## TBX2, T-box transcription factor TBX2, Homo sapiens

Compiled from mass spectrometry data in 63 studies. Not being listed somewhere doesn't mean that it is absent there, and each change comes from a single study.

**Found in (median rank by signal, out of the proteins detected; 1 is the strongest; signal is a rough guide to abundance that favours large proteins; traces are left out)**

NLF cells  #1000 of 3600 (1 study)
pancreatic cancer cells  #1100 of 4000 (1 study)
cancer cell lines  #1600 of 7300 (1 study)
MD55A3 cells  #2000 of 7700 (1 study)
MAST109 cells  #2400 of 8700 (1 study)
IMR-32 cells  #1500 of 3200 (1 study)
mesenchymal stem cells  #2300 of 6300 (1 study)
Mast97 cells  #2800 of 8700 (1 study)
A2780 cells  #2600 of 7300 (3 studies, 2000 to 2900)
BE(2)-C cells  #3200 of 7400 (1 study)
OV231 cells  #3300 of 7200 (1 study)
WM239A cells  #3400 of 7200 (1 study)
MCF-7 cells  #3400 of 7300 (10 studies, middle half 2600 to 4400)
Hs 578T cells  #3000 of 5500 (1 study)
IMR-90 cells  #3500 of 7500 (1 study)
SK-N-BE(2) cells  #3500 of 6800 (2 studies, 2700 to 4400)
TIG-3 cells  #3800 of 6700 (1 study)
SH-SY5Y cells  #4300 of 8000 (8 studies, middle half 3700 to 4900)
MEL202 R625G-DEG cells  #4400 of 7900 (1 study)
foreskin fibroblasts  #4900 of 8800 (1 study)
MelJuSo cells  #4500 of 6700 (1 study)
KCNR cells  #5300 of 8700 (1 study)
melanoma cells  #5000 of 7400 (1 study)
HEK293T cells  #5200 of 7500 (2 studies, 4300 to 6000)
ovarian tumor  #5700 of 8900 (1 study)
SK-MEL-28 cells  #6400 of 11000 (1 study)
embryonic stem cells  #6200 of 8900 (1 study)

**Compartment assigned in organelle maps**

nucleus, including speckles  HCC827 cells
high-density nucleosol, including ribosome  NCI-H322 cells
mitochondrial matrix (UniProt gives nucleus)  U251 cells
nucleus  HEK293 cells

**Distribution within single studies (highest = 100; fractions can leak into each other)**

autonomic ganglia cancer cell lines 100, soft tissue cancer cell lines 77, skin cancer cell lines 20, ovary cancer cell lines 11
MCF7 cells 100, LCC2 cells 69, HCC70 cells 26, HCC1569 cells 24, down to BT-549 cells 21
MCF7 cells 100, HCC1419 cells 40, MDA-MB-157 cells 32, CAL-51 cells 24, down to SUM149PT cells 17

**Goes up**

gemcitabine plus JNK-IN-8 vs gemcitabine alone, in human A375 melanoma cells: 1.7× (n=3)
embryoid body differentiation vs undifferentiated stem cells, in embryoid bodies differentiated from human H9 embryonic stem cells vs human H9 embryonic stem cells: 1.8× (n=3)
MG132 vs DMSO in cysteine-free medium, in human HEK293T cells: 2.1× (n=4)
ALKAL2 with lorlatinib vs ALKAL2 alone, 24 h, in human NB1 neuroblastoma cells: 1.4× (n=2)
day 59 duct-like organoids vs day 13 pancreatic progenitors, in pancreatic cells differentiated in vitro from human embryonic stem cell line HUES8: 2.4× (n=3)
differentiation for 10 days vs undifferentiated, wild type, in human SH-SY5Y neuroblastoma cells: 1.9× (n=3)

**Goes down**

Sendai virus (8 h) vs uninfected, in human fibroblast cells: 1.3× (n=2)
1 mM FAC vs untreated, in human Huh7 hepatoma cells: 1.8× (n=4)
10 mM FAC vs untreated, in human Huh7 hepatoma cells: 2.2× (n=4)
1 mM FAC with copper vs untreated, in human Huh7 hepatoma cells: 2× (n=4)
10 mM FAC with copper vs untreated, in human Huh7 hepatoma cells: 2.6× (n=4)
replicative senescent vs proliferative, in total lysate of human IMR90 lung fibroblasts: 1.5× (n=4)
Inflachromene (5 days) vs untreated, in proliferative early-passage human IMR90 lung fibroblasts: 1.8× (n=3)
DMAG-17 (3 days) vs untreated, in proliferative early-passage human IMR90 lung fibroblasts: 1.6× (n=3)
serum starvation (0.01% FBS, 1 day) vs complete medium, in proliferative early-passage human IMR90 lung fibroblasts: 2.2× (n=3)
replicative senescence vs proliferative cells, in human IMR90 lung fibroblasts: 1.6× (n=4)
pro-fibrotic conditions (no bFGF, higher seeding density) vs control (bFGF), in decellularized extracellular matrix deposited by iPSC-derived cardiac fibroblasts: quantified only in Control (n=3)
large cell carcinoma vs adenocarcinoma, in early-stage non-small cell lung cancer tumours: 1.4× (n=22)
large cell neuroendocrine carcinoma vs adenocarcinoma, in early-stage non-small cell lung cancer tumours: 1.3× (n=10)
tamoxifen-resistant (TAMR) vs parental, both serum-starved and unstimulated, in human MCF7 breast cancer cells: 1.7× (n=3)
doxycycline-induced CDS2 knockout vs DMSO vehicle, in human OMM2.5 uveal melanoma cells expressing Cas9 with a doxycycline-inducible CDS2 sgRNA: 1.8× (n=3)
differentiated vs undifferentiated, wild type, in human SH-SY5Y neuroblastoma cells: 3.3× (n=3)
Sertoli cell only syndrome vs obstructive azoospermia with normal spermatogenesis, in formalin-fixed paraffin-embedded testis biopsies from men with azoospermia: 1.8× (n=9)
aging vs control, in human WI-38 fibroblast cells: 3.8×

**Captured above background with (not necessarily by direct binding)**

RING1B pull-down vs IgG control, cycling cells, in anti-RING1B pull-downs from human fibroblasts vs anti-IgG pull-downs from human fibroblasts: quantified only in Cycling RING1B (n=3)
RING1B pull-down vs IgG control, quiescent cells, in anti-RING1B pull-downs from human fibroblasts vs anti-IgG pull-downs from human fibroblasts: quantified only in Quiescent RING1B (n=3)

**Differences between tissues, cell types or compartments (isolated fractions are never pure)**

FOXJ1-positive vs FOXJ1-negative epithelium, in laser-microdissected epithelial cells from human fallopian tube lesions and high-grade serous carcinoma: 1.8× lower (n=25)
foreskin fibroblasts vs HS980 embryonic stem cells, in Homo sapiens: 2.1× higher (n=3)

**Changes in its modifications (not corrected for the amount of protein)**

S342 phosphorylation (Q13207): monkeypox virus infection (24 h) vs mock, in human foreskin fibroblast HFF-1 cells: 1.8× lower (n=5)
S342 phosphorylation (Q13207): 10 µM L41 (72 h) vs untreated, in human U251 glioblastoma cells: 5.7× higher (n=4)
S360 phosphorylation (Q13207): cisplatin for 24 h vs untreated, V5 control cells, in human OVCAR5 ovarian cancer cells: 2.3× higher (n=4)
S360 phosphorylation (Q13207): DYRK1A(WT)-SFB overexpression vs parental, in human RPE-1 retinal pigment epithelial cells: 1.7× lower (n=4)
S360 phosphorylation (Q13207): kinase-dead DYRK1A(K188R)-SFB vs wild-type DYRK1A-SFB overexpression, in human RPE-1 retinal pigment epithelial cells: 1.7× higher (n=4)
S360 phosphorylation (Q13207): 10 µM L41 (72 h) vs untreated, in human U251 glioblastoma cells: 3× higher (n=4)
S379 phosphorylation (Q13207): monkeypox virus infection (24 h) vs mock, in human foreskin fibroblast HFF-1 cells: 2.5× lower (n=5)
S386 phosphorylation (Q13207): monkeypox virus infection (24 h) vs mock, in human foreskin fibroblast HFF-1 cells: 2.5× lower (n=5)
S386 phosphorylation (Q13207): DYRK1A(WT)-SFB overexpression vs parental, in human RPE-1 retinal pigment epithelial cells: 1.7× lower (n=4)
S386 phosphorylation (Q13207): kinase-dead DYRK1A(K188R)-SFB vs wild-type DYRK1A-SFB overexpression, in human RPE-1 retinal pigment epithelial cells: 2.3× higher (n=4)
S653 phosphorylation (Q13207): vvDD-IL2 vaccinia virus infection vs mock, in human PANC-1 pancreatic carcinoma cells: 1.8× lower (n=4)
S653 and/or S657 phosphorylation (Q13207): SARS-CoV-2 infection (24 h) vs mock, in human A549-ACE2 cells: 1.6× lower (n=3)
S653 and/or S657 phosphorylation (Q13207): 10% serum (10 min) vs untreated, in human cardiac myocytes (HCM) in culture: 2.2× lower (n=4)
S653 and/or S657 phosphorylation (Q13207): 10 µM L41 (72 h) vs untreated, in human U251 glioblastoma cells: 5.5× higher (n=4)
S657 phosphorylation (Q13207): vvDD-IL2 vaccinia virus infection vs mock, in human PANC-1 pancreatic carcinoma cells: 1.7× lower (n=4)
S705 and/or S710 phosphorylation (Q13207): SARS-CoV-2 infection (24 h) vs mock, in human A549-ACE2 cells: 1.6× lower (n=3)
S705 and/or S710 phosphorylation (Q13207): monkeypox virus infection (24 h) vs mock, in human foreskin fibroblast HFF-1 cells: 3× lower (n=5)
S705 and/or S710 phosphorylation (Q13207): USP7 inhibitor (2 h) vs untreated, in human retinal pigment epithelial cells: 1.3× lower (n=3)
S705 and/or S710 phosphorylation (Q13207): okadaic acid vs untreated, in human retinal pigment epithelial cells: 1.5× lower (n=3)
T335 phosphorylation (Q13207): 10% serum (10 min) vs untreated, in human cardiac myocytes (HCM) in culture: 8.8× lower (n=4)